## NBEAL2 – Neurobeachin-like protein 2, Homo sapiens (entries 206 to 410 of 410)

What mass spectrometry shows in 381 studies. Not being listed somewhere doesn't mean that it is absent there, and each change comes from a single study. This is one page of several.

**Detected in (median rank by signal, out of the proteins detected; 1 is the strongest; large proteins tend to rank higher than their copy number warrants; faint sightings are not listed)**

* kidney endothelial cells; #4400 of 8500 (1 study)
* MDA-MB-231 cells; #4000 of 7000 (7 studies, 2800 to 6100)
* skull; #3400 of 5100 (1 study)
* Hs 578T cells; #3600 of 5500 (1 study)
* A549 cells (Homo sapiens with Human adenovirus C serotype 5); #3600 of 5600 (1 study)
* OVCAR-8 cells; #3700 of 6000 (1 study)
* HCCLM3 cells; #3700 of 5800 (1 study)
* A549 cells; #4200 of 7400 (12 studies, middle half 2500 to 4800)
* mobilized peripheral blood CD34+ cells; #4400 of 8300 (1 study)
* SW480 cells; #4300 of 7800 (2 studies, 4100 to 4500)
* H460 cells; #4000 of 6500 (1 study)
* hepatocytes; #3600 of 5200 (1 study)
* pancreas; #3900 of 6300 (2 studies, 3600 to 4200)
* HAP1 cells; #4000 of 6400 (1 study)
* HEK293T cells; #4400 of 7800 (5 studies, 2700 to 6500)
* Huh7 cells; #5000 of 10000 (2 studies, 3400 to 6700)
* brain endothelial cells; #4600 of 8500 (1 study)
* MIA PaCa-2 cells; #4400 of 7800 (2 studies)
* HCT116 cells; #4300 of 7300 (12 studies, middle half 3900 to 5100)
* LNCaP cells; #4400 of 7600 (2 studies, 4300 to 4400)
* gastric cancer cell lines; #4300 of 7500 (1 study)
* MCF10A cells; #4300 of 7200 (5 studies, 2300 to 4800)
* HaCaT cells; #4800 of 9000 (2 studies, 4300 to 5300)
* mesenchymal stem cells; #4400 of 7500 (1 study)
* OV81.2 cells; #4300 of 7200 (1 study)
* SW1990 cells; #4300 of 7000 (1 study)
* RKO cells; #4300 of 7100 (4 studies, 4100 to 5000)
* sperm; #4200 of 6800 (2 studies, 3400 to 5000)
* lung endothelial cells; #4700 of 8500 (1 study)
* SIG-M5 cells; #4000 of 5800 (1 study)
* HepG2 cells; #4600 of 8000 (6 studies, 2300 to 6200)
* HMC3 cells; #4700 of 8200 (1 study)
* HUVEC; #4800 of 8500 (3 studies, 3800 to 5200)
* MV4-11 cells; #4300 of 6700 (5 studies, 2400 to 5000)
* iPSC-derived myoblasts; #4000 of 5700 (1 study)
* cardiac endothelial cells; #4800 of 8400 (1 study)
* OPM-2 cells; #4800 of 8100 (1 study)
* LP-1 cells; #4800 of 8100 (1 study)
* LM2 cells; #4600 of 7400 (1 study)
* SUM159PT cells; #4300 of 6400 (2 studies, 3500 to 5000)
* A549-hACE2 cells (Homo sapiens with Severe acute respiratory syndrome coronavirus 2); #4400 of 6700 (1 study)
* A549-hACE2 cells; #4400 of 6700 (1 study)
* pancreatic cancer cells; #4600 of 7000 (2 studies, 4400 to 4800)
* A549 cells (Homo sapiens with Influenza A virus); #5100 of 8600 (3 studies, 1600 to 5300)
* aortic endothelial cells; #5100 of 8600 (1 study)
* HMy2.C1R cells; #4900 of 7700 (1 study)
* BT-20 cells; #5000 of 8100 (1 study)
* HFFF2 cells (Homo sapiens with Human betaherpesvirus 5); #4600 of 6800 (1 study)
* H441 cells; #5000 of 7700 (2 studies, 4600 to 5300)
* induced pluripotent stem cells; #5000 of 7700 (6 studies, 2500 to 5900)
* BT-549 cells; #4700 of 7000 (1 study)
* LNCaP AI cells; #4700 of 6700 (1 study)
* pancreatic neuroendocrine neoplasm; #4800 of 7000 (1 study)
* ovarian tumor; #5000 of 7300 (3 studies, 4300 to 6200)
* lentoid bodies; #5500 of 8700 (1 study)
* cancer cell lines; #5000 of 7300 (1 study)
* hTERT RPE-1 cells; #5000 of 7100 (1 study)
* embryonic stem cells; #5600 of 9000 (3 studies, 4600 to 5800)
* SH-SY5Y cells; #5800 of 9500 (2 studies, 5100 to 6500)
* kidney tubular epithelial cells; #5800 of 9200 (1 study)
* SNU-C5 cells (Homo sapiens with Escherichia coli); #5800 of 9100 (1 study)
* SNU-C5 cells; #5400 of 8000 (1 study)
* PC-3 cells; #5900 of 9000 (1 study)
* liver endothelial cells; #5800 of 8400 (1 study)
* foreskin fibroblasts; #6100 of 9000 (1 study)
* iPSC-derived cardiomyocytes; #6900 of 11000 (1 study)
* Merkel cell carcinoma xenograft tumor (Homo sapiens with Mus musculus); #7100 of 11000 (1 study)

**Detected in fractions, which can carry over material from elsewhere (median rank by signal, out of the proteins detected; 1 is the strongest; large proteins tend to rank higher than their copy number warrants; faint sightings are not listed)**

* angular gyrus, sarkosyl-insoluble fraction; #290 of 7500 (1 study)
* KE-37 cells, centrosomes; #490 of 3000 (1 study)
* neutrophils, cytosol; #350 of 1500 (1 study)
* blood plasma, depleted of abundant proteins; #590 of 3500 (2 studies, 400 to 790)

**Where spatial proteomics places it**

* cytosol, including cytoskeleton (UniProt gives endoplasmic reticulum); HCC827 cells
* cytosol (UniProt gives endoplasmic reticulum); HEK293 cells

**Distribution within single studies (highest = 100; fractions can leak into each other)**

* haematopoietic and lymphoid cancer cell lines 100, stomach cancer cell lines 84, large intestine cancer cell lines 82, pancreas cancer cell lines 64, down to autonomic ganglia cancer cell lines 20
* SK-BR-3 cells 100, LCC2 cells 64, HCC70 cells 53, MCF7 cells 53, down to HCC1569 cells 27
* T47D cells 100, HCC1419 cells 87, MCF7 cells 85, CAL-51 cells 61, down to MDA-MB-157 cells 37
* SUM185PE cells 100, MDA-MB-453 cells 63, HCC1599 cells 50, MDA-MB-468 cells 46, down to BT-549 cells 33
* Kupffer cells 100, liver sinusoidal endothelial cells 31
* HT-29 cells 100, induced pluripotent stem cells 43, RKO cells 31
* SKM-1 cells 100, HEL92.1.7 cells 54, THP-1 cells 49, U-937 cells 48, down to SIG-M5 cells 8
* TALL-104 cells 100, COG-LL-356h cells 95, CCRF-SB cells 90, ALL-SIL cells 86, down to COG-LL-355h cells 30
* SU.86.86 cells 100, TT cells 10, COR-L24 cells 4
* NUGC cells 100
* Jurkat cells 100, CAL-33 cells 20, SK-N-AS cells 14, HEK293T cells 12
* Jurkat cells 100, MCF7 cells 91, K562 cells 84, SK-MEL-2 cells 53, down to LPS141 cells 20
* HPAC cells 100, AsPC-1 cells 74, SW1990 cells 41, MIA PaCa-2 cells 17, down to PANC-1 cells 2

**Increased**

* human 22Rv1 prostate cancer cells vs human RWPE-1 benign prostate epithelial cells | 22Rv1 prostate cancer cells vs benign RWPE-1 cells, both in MEM | 2.8x (n=3)
* human A549 lung adenocarcinoma cells | dexamethasone (1 µM, 48 h) vs untreated | 2x (n=4)
* primary B cells isolated from human peripheral blood and cultured | EBV infection (4 days) vs uninfected | 1.6x (n=3)
* colon tissue from colorectal cancer patients | colorectal cancer tumor vs adjacent normal tissue | 1.8x (n=45)
* pan-cytokeratin-positive keratinocytes laser-microdissected from FFPE skin biopsies of people | toxic epidermal necrolysis vs healthy skin | 1.7x (n=5)
* FACS-sorted erythroid cells from in vitro differentiation of human CD34+ hematopoietic stem and progenitor cells | polychromatophilic stage vs late basophilic stage | 1.7x (n=4)
* microdissected parenchymal regions of pancreas from pancreatic ductal adenocarcinoma patients | neoplastic parenchyma vs histologically healthy acinar parenchyma | 2.1x (n=9)
* ileal biopsies from patients with Crohn's disease | ulcer edge vs paired non-involved tissue | 1.6x (n=8)
* human induced pluripotent stem cells 201B7 vs human dermal fibroblasts HDF1388 in culture | iPSC 201B7 vs parental dermal fibroblasts | quantified only in iPSC (n=3)
* human induced pluripotent stem cells differentiated into keratinocytes in culture | day 17 of differentiation vs day 0 | 4.2x (n=5)
* human MIA PaCa-2 pancreatic cancer cells | hydroxychloroquine vs water control | quantified only in HCQ (n=3)
* monocyte-derived myeloid cells from healthy human blood donors | CAF-induced MDSC vs immature dendritic cells | 2.1x (n=3)
* human PC3 prostate cancer cells vs human RWPE-1 benign prostate epithelial cells | PC3 prostate cancer cells vs benign RWPE-1 cells, both in MEM | 1.6x (n=3)
* sonicate fluid from arthroplasty components removed at revision surgery from people | periprosthetic joint infection vs non-infectious arthroplasty failure | 13x (n=24)
* human SW620 colorectal adenocarcinoma cells vs human SW480 colorectal adenocarcinoma cells | SW620 vs SW480 cells | 1.3x (n=3)
* tissue-engineered human veins | reconditioning with whole blood vs decellularized | 1.9x (n=15)

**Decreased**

* human A549 cells | PR8 wild-type influenza A virus infection vs mock | 2.5x (n=6)
* human A549 cells | PR8 virus with NS1 F103/M106 infection vs mock | 1.9x (n=6)
* sorted CD14++CD16- classical blood monocytes of adults | ARDS vs healthy control | 2x (n=4)
* differentiated epithelial cells of human colon organoids grown in vitro vs stem cells of human colon organoids grown in vitro | differentiated cells vs stem cells | 1.5x (n=3)
* colorectal cancer patient-derived organoid cells expanded in culture | interferon gamma (600 ng/ml, 48 h) vs DMSO vehicle control | 1.5x (n=3)
* 10-week cortical organoids differentiated from human induced pluripotent stem cells vs human induced pluripotent stem cells (UCLiOO017-A-1 line) | cortical organoids (IDMA medium) vs undifferentiated iPSCs | quantified only in iPSC (n=3)
* embryoid bodies differentiated from human hi12 iPSCs vs human hi12 induced pluripotent stem cells | embryoid bodies vs iPSCs | 1.6x (n=3)
* embryoid bodies differentiated from human H9 embryonic stem cells vs human H9 embryonic stem cells | embryoid body differentiation vs undifferentiated stem cells | 1.3x (n=3)
* human HCT-116 colon cancer cells | CB039 (24 h) vs DMSO | 1.7x (n=4)
* human HCT-116 colon cancer cells | CB093 (24 h) vs DMSO | 1.5x (n=4)
* human HEK293T cells | chronic heat stress 39 °C for 1 day vs 37 °C, wild type | 2x (n=3)
* human HEK293T cells | chronic heat stress 39 °C for 1 day vs 37 °C, Hsp90α knockout | 1.6x (n=3)
* human HEK293T cells | chronic heat stress 39 °C for 4 days vs 37 °C, Hsp90α knockout | 1.5x (n=3)
* human HEK293T cells | MARCHF6 knockout vs non-targeting control | 1.4x (n=3)
* proliferative early-passage human IMR90 lung fibroblasts | DMAG-17 (3 days) vs untreated | quantified only in untreated (n=3)
* H9 human embryonic stem cells differentiating into induced neurons by NGN2 induction | day 1 vs day 0 of neuronal differentiation | 1.3x (n=2)
* H9 human embryonic stem cells differentiating into induced neurons by NGN2 induction | day 2 vs day 0 of neuronal differentiation | 1.7x (n=2)
* H9 human embryonic stem cells differentiating into induced neurons by NGN2 induction | day 4 vs day 0 of neuronal differentiation | 3.5x (n=2)
* H9 human embryonic stem cells differentiating into induced neurons by NGN2 induction | day 6 vs day 0 of neuronal differentiation | 5.5x (n=2); this study has 3 more such comparisons
* human iPSC-derived cells carrying doxycycline-inducible NGN2, cultured feeder-free | day 7 of neuronal induction vs undifferentiated iPSCs | 4.3x (n=3)
* human iPSC-derived cells carrying doxycycline-inducible NGN2, cultured feeder-free | day 14 of neuronal induction vs undifferentiated iPSCs | 3.2x (n=3)
* human induced pluripotent stem cells differentiated into keratinocytes in culture | passage 0 vs day 17 of differentiation | 2x (n=5)
* human KOLF2.1J iPSCs differentiated into neurons in culture | day 3 of neuronal differentiation vs undifferentiated iPSCs | 2.8x (n=5)
* human KOLF2.1J iPSCs differentiated into neurons in culture | day 7 of neuronal differentiation vs undifferentiated iPSCs | 9.9x (n=5)
* human KOLF2.1J iPSCs differentiated into neurons in culture | day 10 of neuronal differentiation vs undifferentiated iPSCs | 3.8x (n=5)
* human KOLF2.1J iPSCs differentiated into neurons in culture | day 21 of neuronal differentiation vs undifferentiated iPSCs | quantified only in day 0 (n=5)
* human NGN3-inducible iPSC-derived neurons (NGN3m line) differentiated in culture | day 3 vs day 0 of doxycycline-induced NGN3 differentiation | quantified only in Day 0 (n=3)
* human NGN3-inducible iPSC-derived neurons (NGN3m line) differentiated in culture | day 5 vs day 0 of doxycycline-induced NGN3 differentiation | quantified only in Day 0 (n=3)
* human jejunal enteroids derived from adult stem cells | basal-out suspension culture vs Matrigel culture, both in differentiation medium for 6 days | 1.6x (n=4)
* human jejunal enteroids derived from adult stem cells | apical-out suspension culture vs Matrigel culture, both in differentiation medium for 6 days | 3.3x (n=4)
* human K029A melanoma cells | chronic BRAF-inhibitor resistant vs parental, both DMSO-treated | 1.3x (n=3)
* monocyte-derived myeloid cells from healthy human blood donors vs monocytes from healthy human blood donors | M1 macrophages vs monocytes | 2.5x (n=3)
* monocyte-derived myeloid cells from healthy human blood donors vs monocytes from healthy human blood donors | M2 macrophages vs monocytes | 3x (n=3)
* human PSN1 pancreatic cancer cells | JNJ-64619178 plus indisulam (96 h) vs DMSO | 2.8x (n=8)
* human ReNcell neural stem cells differentiated into neurons | day 8 vs day 0 of neuronal induction, 2D culture | 1.5x (n=2)
* human ReNcell neural stem cells differentiated into neurons | day 18 vs day 0 of neuronal induction, 3D culture | 1.5x (n=2)
* in vitro differentiated human SGBS adipocytes | 10 µM TBBPA vs DMSO (4 days) | quantified only in DMSO 4 days (n=4)
* in vitro differentiated human SGBS adipocytes | 10 µM TBBPA vs DMSO (8 days) | quantified only in DMSO 8 days (n=4)
* human SH-SY5Y neuroblastoma cells | differentiation for 10 days vs undifferentiated, wild type | 1.9x (n=3)
* sputum of adults and adolescents | elexacaftor/tezacaftor/ivacaftor therapy (3 months) vs before therapy, in cystic fibrosis | 2.1x (n=33)
* sputum of adults and adolescents | primary ciliary dyskinesia vs cystic fibrosis before therapy | 2.2x (n=29)
* sputum of people with cystic fibrosis | ELX/TEZ/IVA treatment vs baseline before treatment | 2.2x (n=23)
* postoperative abdominal drain fluid from patients after pancreatic surgery | postoperative leakage vs no leakage, day 1 after surgery | 1.5x (n=14)

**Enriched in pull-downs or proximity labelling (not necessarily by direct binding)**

* anti-FLAG pull-downs from human BT-16 atypical teratoid rhabdoid tumor cells | 3xFLAG-AMBRA1 pull-down vs 3xFLAG alone, both with pevonedistat | quantified only in BT16 AMBRA1 inhibitor (n=5)
* streptavidin pull-downs of APEX2-labelled proteins from human HEK293T cells expressing APEX2 fusion constructs | wild-type ZFP36L1-APEX2 pull-down vs GFP-APEX2 control | 3.1x (n=3)
* streptavidin pull-downs of biotinylated proteins from human Jurkat T cells | Kv1.3-TurboID fusion pull-down vs non-TurboID control pull-down | quantified only in Kv1.3-TurboID (n=3)
* KMT2A-rearranged B-cell precursor acute lymphoblastic leukemia patient-derived xenograft cells isolated from spleens of NSG mice | surface biotinylation pull-down vs non-biotinylated control | 8.3x (n=11)

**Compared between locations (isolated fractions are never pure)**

* Homo sapiens CD4+ T cells | nucleus vs cytosol, resting cells | 3.1x lower (n=3)
* Homo sapiens CD4+ T cells | membrane/organelle fraction vs cytosol, resting cells | 2.7x lower (n=3)
* conditioned medium of human DiFi colorectal cancer cells | exomeres vs extracellular vesicle pellet, 2D culture | 7.9x lower (n=3)
* conditioned medium of human DiFi colorectal cancer cells | supermeres vs extracellular vesicle pellet, 2D culture | quantified only in EV pellet 2D (n=3)
* conditioned medium of human DiFi colorectal cancer cells | exomeres vs extracellular vesicle pellet, 3D culture | 5.1x lower (n=3)
* conditioned medium of human DiFi colorectal cancer cells | supermeres vs extracellular vesicle pellet, 3D culture | quantified only in EV pellet 3D (n=3)
* Homo sapiens | immortalized HCMEC/D3 cells vs primary HBMVEC | 1.8x lower (n=3)
* Homo sapiens | HT-29 cells vs iPSCs | 2.3x higher (n=3)
* Homo sapiens | HUVECs vs iPSCs | 2.7x higher (n=3)
* Homo sapiens | low-density vs normal-density neutrophils, both after surgery | 2x lower (n=4)
* Homo sapiens | RKO cells vs iPSCs | 1.4x lower (n=3)

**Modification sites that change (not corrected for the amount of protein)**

* S1301 phosphorylation (Q6ZNJ1): human BL-2 Burkitt lymphoma cells | 30 min anti-IgM stimulation vs unstimulated, both with DMSO solvent | 2.3x lower (n=2)
* S1301 phosphorylation (Q6ZNJ1): human NCI-H358 lung cancer cells | MRTX1257 (24 h) vs DMSO | 1.8x higher (n=4)
* S1301 phosphorylation (Q6ZNJ1): human MIA PaCa-2 pancreatic cancer cells | MRTX1257 (24 h) vs DMSO | 1.4x higher (n=4)
* S1301 phosphorylation (Q6ZNJ1): human skin-derived mast cells cultured from skin | SCF (8 min) vs untreated | 1.7x lower (n=3)
* S1301 phosphorylation (Q6ZNJ1): human skin-derived mast cells cultured from skin | SCF (30 min) vs untreated | 5.5x lower (n=3)
* S1301 phosphorylation (Q6ZNJ1): human skin-derived mast cells cultured from foreskin tissue | SCF (8 min) vs untreated | 1.7x lower (n=3)
* S1301 phosphorylation (Q6ZNJ1): human skin-derived mast cells cultured from foreskin tissue | SCF (30 min) vs untreated | 5.5x lower (n=3)
* S1309 phosphorylation (Q6ZNJ1): human skin-derived mast cells cultured from skin | SCF (8 min) vs untreated | quantified only in SCF 8 min (n=3)
* S1309 phosphorylation (Q6ZNJ1): human skin-derived mast cells cultured from foreskin tissue | SCF (8 min) vs untreated | quantified only in SCF 8 min (n=3)
* S1309 phosphorylation (Q6ZNJ1): orthotopic xenograft tumours of human HPAF-II pancreatic cancer cells in NSG mice | ETC-159 (56 h) vs vehicle | 3.4x higher (n=5)
* S1364 phosphorylation (Q6ZNJ1): human BL-2 Burkitt lymphoma cells | 30 min anti-IgM stimulation vs unstimulated, both with DMSO solvent | 2.4x higher (n=2)
* S1647 phosphorylation (Q6ZNJ1): human skin-derived mast cells cultured from skin | SCF (8 min) vs untreated | 3x higher (n=3)
* S1647 phosphorylation (Q6ZNJ1): human skin-derived mast cells cultured from skin | SCF (30 min) vs untreated | 5.3x higher (n=3)
* S1647 phosphorylation (Q6ZNJ1): human skin-derived mast cells cultured from foreskin tissue | SCF (8 min) vs untreated | 3x higher (n=3)
* S1647 phosphorylation (Q6ZNJ1): human skin-derived mast cells cultured from foreskin tissue | SCF (30 min) vs untreated | 5.3x higher (n=3)
* S2013 phosphorylation (Q6ZNJ1): human skin-derived mast cells cultured from skin | SCF (30 min) vs untreated | 3.4x higher (n=3)
* S2013 phosphorylation (Q6ZNJ1): human skin-derived mast cells cultured from foreskin tissue | SCF (30 min) vs untreated | 3.4x higher (n=3)
* S2739 phosphorylation (Q6ZNJ1): washed blood platelets from healthy adult volunteers | CRP-XL (10 µg/ml, 5 min) vs resting | 1.4x higher (n=5)
* S2739 phosphorylation (Q6ZNJ1): human HCT116 cells | Salmonella infection (30 min) vs uninfected | 3x higher (n=3)
* S2739 phosphorylation (Q6ZNJ1): human HCT116 cells | Salmonella infection (2 h) vs uninfected | 2.2x higher (n=3)
* S2739 phosphorylation (Q6ZNJ1): human skin-derived mast cells cultured from skin | SCF (30 min) vs untreated | 1.8x higher (n=3)
* S2739 phosphorylation (Q6ZNJ1): human skin-derived mast cells cultured from foreskin tissue | SCF (30 min) vs untreated | 1.8x higher (n=3)
* S2739 phosphorylation (Q6ZNJ1): human SW837 colorectal cancer cells | MRTX1257 (72 h) vs DMSO | 1.4x higher (n=4)
* S2742 phosphorylation (Q6ZNJ1): human BT-474 cells | 10% serum (10 min) vs untreated | 1.7x lower (n=4)
* S39 phosphorylation (Q6ZNJ1): human skin-derived mast cells cultured from skin | SCF (30 min) vs untreated | 2.1x higher (n=3)
* S39 phosphorylation (Q6ZNJ1): human skin-derived mast cells cultured from foreskin tissue | SCF (30 min) vs untreated | 2.1x higher (n=3)
* S759 phosphorylation (Q6ZNJ1): washed blood platelets from healthy adult volunteers | CRP-XL (10 µg/ml, 5 min) vs resting | 1.8x higher (n=5)
* S759 phosphorylation (Q6ZNJ1): human BT-474 cells | 10% serum (10 min) vs untreated | 1.9x lower (n=4)
* S759 phosphorylation (Q6ZNJ1): human OVCAR5 ovarian cancer cells | cisplatin for 24 h vs untreated, V5-CT45 cells | quantified only in CT45 untreated (n=4)
* T1867 phosphorylation (Q6ZNJ1): human BL-2 Burkitt lymphoma cells | 30 min anti-IgM stimulation vs unstimulated, both with DMSO solvent | 2.3x higher (n=2)
* T1867 phosphorylation (Q6ZNJ1): washed blood platelets from healthy adult volunteers | CRP-XL (10 µg/ml, 5 min) vs resting | 1.8x higher (n=5)
* T1867 phosphorylation (Q6ZNJ1): human BT-474 cells | 10% serum (10 min) vs untreated | 2x higher (n=4)
* T1867 phosphorylation (Q6ZNJ1): human DLD-1 cells | 10% serum (10 min) vs untreated | 2.7x higher (n=4)
* T1867 phosphorylation (Q6ZNJ1): human HaCaT cells | 10% serum (10 min) vs untreated | 4.2x higher (n=4)
* T1867 phosphorylation (Q6ZNJ1): human OVCAR-8 ovarian cancer cells | brigatinib (2.5 µM, 24 h) vs untreated | 1.4x lower (n=3)
* T1867 phosphorylation (Q6ZNJ1): human retinal pigment epithelial cells | USP7 inhibitor (2 h) vs untreated | 2x higher (n=3)
* T1867 phosphorylation (Q6ZNJ1): human retinal pigment epithelial cells | USP7 inhibitor (4 h) vs untreated | 2x higher (n=2)
* T1867 phosphorylation (Q6ZNJ1): human retinal pigment epithelial cells | okadaic acid vs untreated | 1.5x higher (n=3)
* T1867 phosphorylation (Q6ZNJ1): human skin-derived mast cells cultured from skin | SCF (8 min) vs untreated | 8.7x higher (n=3)
* T1867 phosphorylation (Q6ZNJ1): human skin-derived mast cells cultured from skin | SCF (30 min) vs untreated | 12x higher (n=3)
* T1867 phosphorylation (Q6ZNJ1): human skin-derived mast cells cultured from foreskin tissue | SCF (8 min) vs untreated | 8.7x higher (n=3)
* T1867 phosphorylation (Q6ZNJ1): human skin-derived mast cells cultured from foreskin tissue | SCF (30 min) vs untreated | 12x higher (n=3)
* T1867 phosphorylation (Q6ZNJ1): CMAS knockout THP-1 macrophages stimulated with LPS | lipid-tethered Siglec-9 glycopolypeptide vs vehicle, both with LPS for 5 min | 2.4x higher (n=3)
* T1869 phosphorylation (Q6ZNJ1): human cardiac myocytes (HCM) in culture | 10% serum (10 min) vs untreated | 2.5x higher (n=4)
* T1886 phosphorylation (Q6ZNJ1): washed blood platelets from healthy adult volunteers | CRP-XL (10 µg/ml, 5 min) vs resting | 1.5x lower (n=5)